# Schizosaccharomyces pombe sec27, Probable coatomer subunit beta'

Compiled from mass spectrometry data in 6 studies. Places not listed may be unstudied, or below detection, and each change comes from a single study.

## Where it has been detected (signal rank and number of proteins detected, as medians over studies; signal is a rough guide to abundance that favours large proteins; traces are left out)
  cultured cells	rank 410 of 1800 (4 studies, 300 to 480)

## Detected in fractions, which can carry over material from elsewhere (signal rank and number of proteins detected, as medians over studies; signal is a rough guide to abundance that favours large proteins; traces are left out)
  cultured cells, culture medium	rank 680 of 2800 (1 study)

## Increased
  culture medium of Schizosaccharomyces pombe cells grown in defined synthetic medium for 12 h; phosphate starvation for 12 h vs phosphate-replete medium: 4.2x (n=3)

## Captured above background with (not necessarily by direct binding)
  anti-GFP pull-downs from Schizosaccharomyces pombe cells; Epe1ΔN150-GFP pull-down vs untagged control: 2.9x (n=3)